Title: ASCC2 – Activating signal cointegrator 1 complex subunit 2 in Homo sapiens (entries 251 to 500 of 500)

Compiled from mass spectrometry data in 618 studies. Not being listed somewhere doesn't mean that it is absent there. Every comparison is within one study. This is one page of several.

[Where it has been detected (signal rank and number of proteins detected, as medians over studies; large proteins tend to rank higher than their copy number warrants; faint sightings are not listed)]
• HFFF-TERT fibroblasts (Homo sapiens with Vaccinia virus)  no. 3500 of 6900 (2 studies, 3400 to 3600)
• HAP1 cells  no. 3600 of 7100 (10 studies, middle half 2700 to 3900)
• dermal fibroblasts  no. 3200 of 5700 (8 studies, middle half 3000 to 3300)
• MDA-MB-468 cells  no. 3500 of 6700 (3 studies, 2400 to 3700)
• A431 cells  no. 3800 of 8000 (2 studies, 3400 to 4200)
• MUTZ-3 cells  no. 2800 of 4200 (1 study)
• MOLT-4 cells  no. 3200 of 5600 (2 studies, 2900 to 3400)
• HCC1937 cells  no. 2700 of 4100 (1 study)
• iPSC-derived microglia  no. 3500 of 6700 (2 studies, 3500 to 3600)
• RKO cells  no. 3600 of 7100 (4 studies, 3500 to 5000)
• NCI-H2030 cells  no. 3200 of 5600 (2 studies, 2400 to 4100)
• urothelial cells (Homo sapiens with BK polyomavirus)  no. 3700 of 7500 (1 study)
• MEG-01 cells  no. 3700 of 7300 (2 studies, 2500 to 4900)
• astrocytes (Homo sapiens with Severe acute respiratory syndrome coronavirus 2)  no. 3200 of 5600 (1 study)
• EGI-1 cells  no. 3300 of 5800 (1 study)
• A549 cells (Homo sapiens with Influenza A virus)  no. 4000 of 8600 (3 studies, 2800 to 4500)
• PSN1 cells  no. 4100 of 8900 (1 study)
• jejunal enteroids  no. 3600 of 6700 (1 study)
• GAMG cells  no. 3600 of 7000 (2 studies, 3600 to 3700)
• medulloblastoma  no. 3800 of 7700 (2 studies, 3200 to 4500)
• CD34+ bone marrow cells  no. 2800 of 4100 (1 study)
• head and neck squamous cell carcinoma tumor  no. 4200 of 9200 (1 study)
• SK-BR-3 cells  no. 3300 of 5600 (1 study)
• Calu-3 cells  no. 3800 of 7400 (2 studies, 2900 to 4700)
• urothelial cells  no. 3800 of 7500 (1 study)
• Jurkat cells  no. 3800 of 7500 (9 studies, middle half 2800 to 4300)
• A549-hACE2 cells (Homo sapiens with Severe acute respiratory syndrome coronavirus 2)  no. 3600 of 6700 (1 study)
• PLB-985 cells  no. 3400 of 5900 (1 study)
• A549-hACE2 cells  no. 3600 of 6700 (1 study)
• ML-2 cells  no. 3400 of 5800 (1 study)
• SW620 cells  no. 3600 of 6800 (3 studies, 2400 to 5200)
• RPMI-8226 cells  no. 3500 of 6200 (2 studies, 3400 to 3500)
• vertebra bone marrow  no. 3300 of 5400 (1 study)
• HFFF2 cells (Homo sapiens with Human betaherpesvirus 5)  no. 3600 of 6800 (1 study)
• AC16 cells  no. 3600 of 6500 (2 studies, 3300 to 3800)
• valve interstitial cells  no. 3900 of 7600 (1 study)
• pancreatic stellate cells  no. 2900 of 4200 (1 study)
• AML blasts  no. 3400 of 5800 (2 studies, 3300 to 3400)
• Ewing sarcoma cells  no. 3800 of 7300 (1 study)
• LNCaP AI cells  no. 3600 of 6700 (1 study)
• hepatic stellate cells  no. 3600 of 6400 (1 study)
• DU145 cells  no. 3500 of 6200 (2 studies, 3300 to 3800)
• endothelial cells  no. 2900 of 4300 (1 study)
• iPSC-derived macrophages  no. 3800 of 7200 (2 studies, 3400 to 4300)
• leukemic stem/progenitor cells  no. 4000 of 7800 (1 study)
• D283 Med cells  no. 4400 of 9600 (1 study)
• vertebra  no. 3400 of 5700 (1 study)
• OCI-AML3 cells  no. 3000 of 4300 (3 studies, 2700 to 3000)
• LPS141 cells  no. 4100 of 8200 (1 study)
• A673 cells  no. 3500 of 5900 (2 studies, 3400 to 3600)
• KURAMOCHI cells  no. 3200 of 5100 (1 study)
• mobilized peripheral blood CD34+ cells  no. 4100 of 8300 (1 study)
• MDA-MB-231 cells  no. 3700 of 6700 (10 studies, middle half 3200 to 4100)
• astrocytes (Homo sapiens with Human immunodeficiency virus 1 with Severe acute respiratory syndrome coronavirus 2)  no. 3400 of 5600 (1 study)
• breast  no. 3900 of 7300 (1 study)
• Huh7 cells (Homo sapiens with SARS coronavirus)  no. 3700 of 6500 (1 study)
• cervical squamous cell carcinoma cells  no. 3600 of 6300 (1 study)
• SW1463 cells  no. 4200 of 8600 (1 study)
• ovarian clear cell carcinoma cells  no. 3600 of 6100 (1 study)
• U2OS cells  no. 4000 of 7800 (6 studies, 3500 to 5500)
• microglia  no. 3900 of 7200 (1 study)
• peripheral blood mononuclear cells  no. 3700 of 6500 (2 studies, 3300 to 4100)
• BT40 cells  no. 3100 of 4600 (1 study)
• articular chondrocytes  no. 3900 of 7200 (1 study)
• AsPC-1 cells  no. 3800 of 6700 (1 study)
• pancreatic tumor  no. 4200 of 8200 (2 studies, 4100 to 4200)
• PANC-1 cells  no. 4100 of 7800 (3 studies, 2600 to 4900)
• lung  no. 4600 of 9800 (2 studies, 4200 to 5000)
• esophagus  no. 3600 of 5900 (2 studies, 3400 to 3700)
• SU.86.86 cells  no. 4100 of 7900 (1 study)
• BLM cells  no. 4100 of 7700 (1 study)
• iPSC-derived cardiac cells  no. 3900 of 6800 (1 study)
• embryonic stem cells  no. 4000 of 7200 (5 studies, 3200 to 4900)
• oral squamous cell carcinoma  no. 3200 of 4600 (1 study)
• THP-1 macrophages (Homo sapiens with Vaccinia virus)  no. 4000 of 7200 (1 study)
• liver spheroids  no. 3600 of 5900 (1 study)
• fibroblasts (Homo sapiens with human cytomegalovirus)  no. 3800 of 6600 (1 study)
• KG-1 cells  no. 3600 of 6000 (1 study)
• lung tumor  no. 3900 of 6800 (2 studies, 3600 to 4100)
• HLE-B3 cells  no. 3200 of 4600 (1 study)
• SCaBER cells  no. 3500 of 5400 (1 study)
• MDA-MB-231-LM2 cells  no. 3500 of 5600 (1 study)
• peripheral blood AML blasts  no. 3500 of 5500 (1 study)
• OVCAR-8 cells  no. 3700 of 6000 (1 study)
• Mono-Mac-6 cells  no. 3700 of 6000 (1 study)
• OCI-Ly1 cells  no. 4200 of 7900 (1 study)
• liver  no. 3500 of 5400 (5 studies, 2700 to 4900)
• SK-N-BE(2) cells  no. 3900 of 6800 (2 studies, 3800 to 4100)
• A549-ACE2 cells  no. 3600 of 5700 (2 studies, 3100 to 4200)
• iPSC-derived dopaminergic neurons  no. 4500 of 8800 (1 study)
• pelvis  no. 3500 of 5400 (1 study)
• cultured adipocytes  no. 3700 of 6000 (1 study)
• OECM-1 cells  no. 3900 of 6700 (1 study)
• HCT-15 cells  no. 3700 of 5900 (2 studies, 3000 to 4400)
• cultured cancer cells  no. 4400 of 8300 (1 study)
• COR-L24 cells  no. 4400 of 8500 (1 study)
• foreskin fibroblasts  no. 3300 of 4800 (1 study)
• HEL cells  no. 3600 of 5500 (1 study)
• HUVEC-CS cells  no. 3700 of 5900 (1 study)
• NB4 cells  no. 3700 of 6000 (1 study)
• induced neurons  no. 4200 of 7600 (3 studies, 3200 to 4700)
• LS1034 cells  no. 4300 of 7900 (1 study)
• MIA PaCa-2 cells  no. 4000 of 6800 (5 studies, 2800 to 4700)
• CaOV3 cells  no. 3500 of 5000 (1 study)
• neural progenitor cells  no. 4200 of 7500 (2 studies, 4100 to 4400)
• OE33 cells  no. 3600 of 5500 (1 study)
• peripheral blood leukemia cells  no. 3700 of 5600 (2 studies, 3600 to 3800)
• induced hepatocytes  no. 3800 of 5900 (1 study)
• IMR-90 cells  no. 4300 of 7500 (1 study)
• renal proximal tubular epithelial cells  no. 4300 of 7500 (1 study)
• intestinal organoid monolayers (Homo sapiens with microbial community)  no. 4000 of 6300 (1 study)
• pancreatic cancer cells  no. 4200 of 7000 (2 studies, 4100 to 4400)
• Ewing sarcoma xenograft tumors (Homo sapiens with Mus musculus)  no. 3800 of 5600 (1 study)
• skin tumor  no. 4100 of 6500 (1 study)
• jejunal mucosa  no. 4100 of 6400 (1 study)
• naive T cells  no. 3700 of 5400 (1 study)
• prostate cancer cells  no. 4600 of 8400 (2 studies, 4400 to 4900)
• Caco-2 cells (Homo sapiens with Severe acute respiratory syndrome coronavirus 2)  no. 4000 of 6300 (2 studies, 3600 to 4500)
• SK-MEL-2 cells  no. 4100 of 6600 (1 study)
• LP-1 cells  no. 4600 of 8100 (1 study)
• DKFZ-BT66 cells  no. 3900 of 5700 (1 study)
• renal proximal tubular epithelial cells (Homo sapiens with BK polyomavirus)  no. 4500 of 7500 (1 study)
• OV81.2 cells  no. 4400 of 7200 (1 study)
• SK-MEL-147 cells  no. 4600 of 8000 (1 study)
• prostate cancer organoids  no. 4400 of 7100 (1 study)
• Ishikawa cells  no. 4300 of 6800 (1 study)
• SEM cells  no. 4700 of 8100 (1 study)
• OPM-2 cells  no. 4700 of 8100 (1 study)
• A549-ACE2 cells (Homo sapiens with Severe acute respiratory syndrome coronavirus 2)  no. 3900 of 5700 (3 studies, 3000 to 4000)
• U251 cells  no. 4300 of 6600 (2 studies, 3600 to 4900)
• KM12L4a cells  no. 3900 of 5600 (1 study)
• ovarian tumor  no. 4500 of 7300 (3 studies, 4100 to 4800)
• KYSE-270 cells  no. 4800 of 8300 (1 study)
• VCaP cells  no. 4500 of 7100 (1 study)
• mesangial cells  no. 4400 of 6800 (1 study)
• jejunal enterocytes  no. 4200 of 6200 (1 study)
• kidney tubulointerstitium  no. 4500 of 6800 (1 study)
• cerebral organoids  no. 4700 of 7300 (2 studies, 4300 to 5100)
• proximal tubular epithelial cells  no. 4400 of 6400 (1 study)
• 293T cells (Homo sapiens with Severe acute respiratory syndrome coronavirus 2)  no. 4800 of 7600 (1 study)
• MD55A3 cells  no. 4900 of 7700 (1 study)
• liver metastasis  no. 4700 of 7000 (1 study)
• 293T cells  no. 4900 of 7600 (1 study)
• cardiac organoids  no. 4600 of 6600 (1 study)
• TEX cells  no. 4600 of 6800 (1 study)
• T-ALL cells  no. 5100 of 7500 (1 study)
• Huh7 cells (Homo sapiens with Severe acute respiratory syndrome coronavirus 2)  no. 5200 of 7600 (1 study)
• mammary xenograft tumor (Homo sapiens with Mus musculus)  no. 5500 of 8100 (1 study)
• embryoid bodies  no. 6000 of 9500 (1 study)
• iPSC-derived neural cells  no. 5600 of 8300 (1 study)

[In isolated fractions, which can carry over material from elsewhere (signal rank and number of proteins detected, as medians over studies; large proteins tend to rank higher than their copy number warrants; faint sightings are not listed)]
• HEK293 cells, polysome fractions 11-20  no. 270 of 2300 (1 study)
• C91/PL cells, virions (Homo sapiens with Human T-lymphotropic virus 1)  no. 530 of 2100 (1 study)

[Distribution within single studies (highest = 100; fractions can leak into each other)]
• SET-2 cells 100, PL-21 cells 97, EOL-1 cells 88, SD-1 cells 83, down to U-937 cells 36
• G-361 cells 100, RPMI-7951 cells 97, SK-MEL-1 cells 96, A375 cells 90, down to SH-4 cells 40
• TT cells 100, SU.86.86 cells 76, COR-L24 cells 70, KYSE-270 cells 47
• iPSC-derived endothelial cells 100, HUVEC 79, induced pluripotent stem cells 32
• CAL-33 cells 100, HEK293T cells 81, SK-N-AS cells 80, Jurkat cells 42
• HuH-6 cells 100, HepG2 cells 79, PLC/PRF/5 cells 66, SNU-387 cells 65, down to SNU-182 cells 38
• HPAC cells 100, PANC-1 cells 91, SW1990 cells 81, AsPC-1 cells 45, down to Panc 10.05 cells 26
• Huh-6 cells 100, HepG2 cells 79, PLC/PRF/5 cells 66, SNU-387 cells 65, down to PH5CM-LTb1 cells 31
• fractions of MDA-MB-231 cells: large extracellular vesicles 100, small extracellular vesicles 71, blebbisomes 47, motile vesicles 38

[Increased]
• EBV infection (4 days) vs uninfected, in primary B cells isolated from human peripheral blood and cultured: 1.6x (n=3)
• EBV infection (7 days) vs uninfected, in primary B cells isolated from human peripheral blood and cultured: 1.5x (n=3)
• EBV infection (14 days) vs uninfected, in primary B cells isolated from human peripheral blood and cultured: 1.5x (n=3)
• triple-negative breast tumor vs matched adjacent non-tumor tissue, in surgically resected breast tissue from patients with triple-negative breast cancer: 1.5x (n=9)
• 48 h after BCR stimulation vs before stimulation, in primary chronic lymphocytic leukemia B cells from peripheral blood of patients, cultured ex vivo: 1.7x (n=6)
• DRESS vs healthy skin, in pan-cytokeratin-positive keratinocytes laser-microdissected from FFPE skin biopsies of people: 1.6x (n=5)
• day 2 vs day 0 of neuronal differentiation, in H9 human embryonic stem cells differentiating into induced neurons by NGN2 induction: 1.4x (n=2)
• iPSC-derived endothelial cells (day 21) vs undifferentiated iPSCs, in human iPSC-derived endothelial cells vs human induced pluripotent stem cells: 3.2x (n=3)
• day 3 vs day 0 of doxycycline-induced NGN3 differentiation, in human NGN3-inducible iPSC-derived neurons (NGN3m line) differentiated in culture: 1.5x (n=3)
• hepatocellular carcinoma tumor vs adjacent non-tumor tissue, in liver tissue from patients with hepatocellular carcinoma: 1.7x (n=124)

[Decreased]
• 22Rv1 prostate cancer cells vs benign RWPE-1 cells, both in MEM, in human 22Rv1 prostate cancer cells vs human RWPE-1 benign prostate epithelial cells: 1.7x (n=3)
• thalidomide-degrader-resistant vs parental, in human A1847 ovarian cancer cells: 1.6x (n=4)
• CR-1-31-B (10 nM, 36 h) vs DMSO, in human A375 melanoma cells: 2.3x (n=4)
• CR-1-31-B (10 nM, 36 h) vs DMSO, in BRAF-inhibitor-resistant human A375R melanoma cells selected with PLX4032: 1.7x (n=4)
• cortical organoids (IDMA medium) vs undifferentiated iPSCs, in 10-week cortical organoids differentiated from human induced pluripotent stem cells vs human induced pluripotent stem cells (UCLiOO017-A-1 line): 3.6x (n=3)
• cortical organoids (BrainPhys medium) vs undifferentiated iPSCs, in 10-week cortical organoids differentiated from human induced pluripotent stem cells vs human induced pluripotent stem cells (UCLiOO017-A-1 line): 3.3x (n=3)
• gefitinib-resistant HCC827/GR vs parental HCC827, in human HCC827 lung adenocarcinoma cells: 1.7x (n=3)
• NDUFB10 knockout vs wild type, in human HEK293T cells: 1.6x (n=3)
• ATP5PD knockout vs wild type, in human HEK293T cells: 1.8x (n=3)
• cysteine-free medium vs complete medium (24 h), in human HEK293T cells: 2x (n=4)
• narciclasine (24 h) vs DMSO, in human HMC3 microglial cells: 1.6x (n=3)
• Torin2 (24 h) vs DMSO, in human HMC3 microglial cells: 1.6x (n=3)
• day 7 vs day 0 of differentiation, in human imBMEP-A immortalized bone marrow erythroid progenitor cells: 3.6x (n=8)
• day 14 of neuronal induction vs undifferentiated iPSCs, in human iPSC-derived cells carrying doxycycline-inducible NGN2, cultured feeder-free: 1.6x (n=3)
• iPSC 201B7 vs parental dermal fibroblasts, in human induced pluripotent stem cells 201B7 vs human dermal fibroblasts HDF1388 in culture: 1.6x (n=3)
• day 7 of neuronal differentiation vs undifferentiated iPSCs, in human KOLF2.1J iPSCs differentiated into neurons in culture: 1.6x (n=5)
• day 10 of neuronal differentiation vs undifferentiated iPSCs, in human KOLF2.1J iPSCs differentiated into neurons in culture: 1.8x (n=5)
• day 14 of neuronal differentiation vs undifferentiated iPSCs, in human KOLF2.1J iPSCs differentiated into neurons in culture: 1.9x (n=5)
• day 21 of neuronal differentiation vs undifferentiated iPSCs, in human KOLF2.1J iPSCs differentiated into neurons in culture: 2.3x (n=5)
• day 28 of neuronal differentiation vs undifferentiated iPSCs, in human KOLF2.1J iPSCs differentiated into neurons in culture: 3x (n=5)
• day 7 of differentiation vs day 0 iPSCs, in human Ff-I01 iPSCs differentiated into hepatocyte-like cells in 2D culture: 1.9x (n=3)
• day 11 of differentiation vs day 0 iPSCs, in human Ff-I01 iPSCs differentiated into hepatocyte-like cells in 2D culture: 1.4x (n=3)
• day 13 of differentiation vs day 0 iPSCs, in human Ff-I01 iPSCs differentiated into hepatocyte-like cells in 2D culture: 1.5x (n=3)
• day 17 of differentiation vs day 0 iPSCs, in human Ff-I01 iPSCs differentiated into hepatocyte-like cells in 2D culture: 2x (n=2)
• CTCF degradation by IAA (24 h) vs untreated, in human SEM B-cell acute lymphoblastic leukemia cells carrying an auxin-inducible degron on CTCF: 1.3x (n=3)
• CTCF degradation by IAA (48 h) vs untreated, in human SEM B-cell acute lymphoblastic leukemia cells carrying an auxin-inducible degron on CTCF: 1.6x (n=3)
• Semliki Forest virus infection vs mock, in human THP-1 cells: 2.1x (n=4)
• 32 °C vs 37 °C in CPSF6 knockdown cells, in human U-2 OS osteosarcoma cells: 1.5x (n=4)

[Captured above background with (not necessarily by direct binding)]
• anti-SND1 pull-down vs IgG, uninfected cells, in co-immunoprecipitations from human A549-ACE2 cells: 2.3x (n=2)
• anti-SND1 pull-down vs IgG, SARS-CoV-2 infected cells, in co-immunoprecipitations from human A549-ACE2 cells: 2x (n=2)
• StcE E447D pull-down vs unenriched lysate, in StcE E447D mucin pull-downs from human Capan-2 pancreatic cancer cell lysate vs human Capan-2 pancreatic cancer cell lysate: 34x (n=3)
• LNA phosphorothioate SSO pull-down vs beads alone, in streptavidin bead pull-downs from lysates of differentiated human KM571 muscle cells: quantified only in LNA SSO (n=3)
• 2'MOE phosphorothioate SSO pull-down vs beads alone, in streptavidin bead pull-downs from lysates of differentiated human KM571 muscle cells: quantified only in 2'MOE SSO (n=3)
• tcDNA phosphorothioate SSO pull-down vs beads alone, in streptavidin bead pull-downs from lysates of differentiated human KM571 muscle cells: quantified only in tcDNA SSO (n=3)
• tcDNA TSB-C1 pull-down vs beads alone, in streptavidin bead pull-downs from lysates of differentiated human KM571 muscle cells: quantified only in tcDNA TSB-C1 (n=3)
• tcDNA TSB-T3 pull-down vs beads alone, in streptavidin bead pull-downs from lysates of differentiated human KM571 muscle cells: quantified only in tcDNA TSB-T3 (n=3)
• SpCas9-Flag pull-down vs negative control pull-down, in anti-FLAG pull-downs from human DU145 cells: 2x (n=3)
• FLAG-TurboID-UPF1 vs FLAG-TurboID alone, in SMG7 knockout cells, in streptavidin pull-downs of biotinylated proteins from human Flp-In T-REx 293 cells expressing FLAG-TurboID constructs: quantified only in UPF1 SMG7 KO (n=3)
• ADAR1 p110 wild-type bait vs GFP control bait, no interferon, in tagged-bait pull-downs from human Flp-In T-REx 293 cells: quantified only in p110 WT untreated (n=3)
• ADAR1 p150 wild-type bait vs GFP control bait, no interferon, in tagged-bait pull-downs from human Flp-In T-REx 293 cells: quantified only in p150 WT untreated (n=2)
• ADAR1 p150 EAA mutant bait vs GFP control bait, no interferon, in tagged-bait pull-downs from human Flp-In T-REx 293 cells: quantified only in p150 EAA untreated (n=3)
• ZCCHC4-GFP pull-down vs GFP alone, in anti-GFP pull-downs from human HEK293 cells expressing ZCCHC4-GFP vs anti-GFP pull-downs from human HEK293 cells expressing GFP: quantified only in ZCCHC4-GFP (n=6)
• G73,74A FUBI-eS30-StHA pull-down vs HASt-GFP pull-down, in StrepTactin pull-downs from human HEK293 Flp-In T-REx cells: quantified only in G73,74A mutant (n=3)
• RNPS1 RRM-TurboID vs NLS-TurboID control, in streptavidin pull-downs of biotinylated proteins from human HEK293 Flp-In T-REx cells expressing FLAG-TurboID constructs: quantified only in RNPS1 RRM (n=4)
• HA-miniTurboID-DPP9 S730A pull-down vs cells without bait, both with thapsigargin, in streptavidin pull-downs of biotinylated proteins from human HEK293 DPP9 knockout Flp-In T-REx cells: 9.7x (n=2)
• TurboID-RNF10 (24 h) pull-down vs TurboID-eGFP (6 h induction) pull-down, in streptavidin pull-downs of biotinylated proteins from human HEK293 Flp-In cells expressing TurboID-RNF10 vs streptavidin pull-downs of biotinylated proteins from human HEK293 Flp-In cells expressing TurboID-eGFP: 2.4x (n=3)
• wild-type eGFP-FUS co-IP vs FLAG-eGFP control co-IP, in anti-GFP co-IPs from human HEK293T cells expressing eGFP-tagged proteins: quantified only in WT FUS (n=3)
• P525L eGFP-FUS co-IP vs FLAG-eGFP control co-IP, in anti-GFP co-IPs from human HEK293T cells expressing eGFP-tagged proteins: quantified only in P525L FUS (n=3)
• PSMA4-BirA* pull-down vs BirA* alone, in streptavidin pull-downs from human HEK293T (Flp-In T-REx 293) cells with tetracycline-induced expression of the biotin ligase BirA*, grown with biotin: 2.4x (n=4)
• PSMC2-BirA* pull-down vs BirA* alone, in streptavidin pull-downs from human HEK293T (Flp-In T-REx 293) cells with tetracycline-induced expression of the biotin ligase BirA*, grown with biotin: 4.4x (n=4)
• HA-PRRC2B long pull-down vs HA-mCherry control, in anti-HA pull-downs from human HEK293T cells transiently expressing HA-tagged proteins: quantified only in PRRC2B long (n=4)
• HA-PRRC2B short pull-down vs HA-mCherry control, in anti-HA pull-downs from human HEK293T cells transiently expressing HA-tagged proteins: quantified only in PRRC2B short (n=4)
• IFNAR2-TurboID vs Lyn11-GFP-TurboID, no IFN-α2, in streptavidin pull-downs of biotinylated proteins from human MRC-5/hTERT lung fibroblasts expressing TurboID fusions: 23x (n=3)
• IFNAR2-TurboID vs Lyn11-GFP-TurboID, both with IFN-α2 for 20 min, in streptavidin pull-downs of biotinylated proteins from human MRC-5/hTERT lung fibroblasts expressing TurboID fusions: 14x (n=3)
• BirA-KINDLIN3 vs wild type, both with biotin, in streptavidin pull-downs from human NB4 promyelocytic leukemia cells differentiated with ATRA for 7 days: quantified only in BirA-KINDLIN3 + biotin (n=3)
• anti-BOLL pull-down vs IgG control pull-down, in immunoprecipitates from oocyte-like cells differentiated from human H9 embryonic stem cells with BMP4 and BOLL overexpression: 3.2x (n=2)
• TurboID-TRIM52 pull-down vs TurboID-EGFP pull-down, both untreated, in streptavidin pull-downs of biotinylated proteins from human RKO cells expressing TurboID-TRIM52 vs streptavidin pull-downs of biotinylated proteins from human RKO cells expressing TurboID-EGFP: 3.7x (n=3)
• MX2-TurboID fusion vs TurboID released from MX2 (T2A control), no interferon, in streptavidin pull-downs of biotinylated proteins from human U87-MG cells expressing doxycycline-induced MX2 constructs with TurboID: 5.8x (n=4)
• MX2-TurboID fusion vs TurboID released from MX2 (T2A control), both infected with HSV-1, in streptavidin pull-downs of biotinylated proteins from human U87-MG cells expressing doxycycline-induced MX2 constructs with TurboID: 7.2x (n=4)

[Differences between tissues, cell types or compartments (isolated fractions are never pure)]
• blood outgrowth endothelial cells vs umbilical vein endothelial cells, both untreated, in Homo sapiens: 1.5x higher (n=3)
• nucleus vs cytosol, resting cells, in Homo sapiens CD4+ T cells: 2.2x lower (n=3)
• membrane/organelle fraction vs cytosol, resting cells, in Homo sapiens CD4+ T cells: 2x lower (n=3)
• foreskin fibroblasts vs H9 embryonic stem cells, in Homo sapiens: 1.6x higher (n=3)
• foreskin fibroblasts vs HS980 embryonic stem cells, in Homo sapiens: 1.4x higher (n=3)
• HCT116 vs HCT15 cells, both with BSA vehicle, in Homo sapiens: 1.6x higher (n=6)
• nuclear fraction vs cytoplasmic fraction, in Homo sapiens HEK293F cells: 1.6x lower (n=4)
• HepG2 cells vs PH5CH hepatocytes, in Homo sapiens: 1.6x higher (n=3)
• HUVECs vs iPSCs, in Homo sapiens: 2.5x higher (n=3)
• MoVes vs small EVs, in extracellular vesicles from human MDA-MB-231 breast cancer cells: 1.7x lower (n=3)
• nucleus vs cytosol, in human neural stem cells: 1.6x lower (n=4)

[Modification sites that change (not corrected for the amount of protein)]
• S706 phosphorylation (Q9H1I8): 10% serum (10 min) vs untreated, in human HaCaT cells: 2.9x higher (n=4)
• S706 phosphorylation (Q9H1I8): okadaic acid vs untreated, in human retinal pigment epithelial cells: 1.6x higher (n=3)
• S713 phosphorylation (Q9H1I8): 10% serum (10 min) vs untreated, in human HaCaT cells: 2.8x lower (n=4)
• S713 phosphorylation (Q9H1I8): cisplatin for 24 h vs untreated, V5-CT45 cells, in human OVCAR5 ovarian cancer cells: 2x lower (n=4)
• S713 phosphorylation (Q9H1I8): DYRK1B-SFB overexpression (doxycycline, 36 h) vs DYRK1B control line, in human RPE1 epithelial cells: 1.4x lower (n=2)
• S713 phosphorylation (Q9H1I8): LB-100 (4 µM, 12 h) vs untreated, in human SW-480 colorectal adenocarcinoma cells: 2.2x higher (n=4)
• T233 phosphorylation (Q9H1I8): DYRK1B-SFB overexpression (doxycycline, 36 h) vs DYRK1B control line, in human RPE1 epithelial cells: 1.5x higher (n=2)
• T233 phosphorylation (Q9H1I8): 2 µM rosiglitazone vs solvent control, in differentiated human SGBS adipocytes at day 12: quantified only in rosiglitazone (n=4)
• T724 phosphorylation (Q9H1I8): Prostetin (250 nM, 1 h) vs DMSO, both stimulated with bFGF, in human D425 medulloblastoma cells: 1.4x lower (n=3)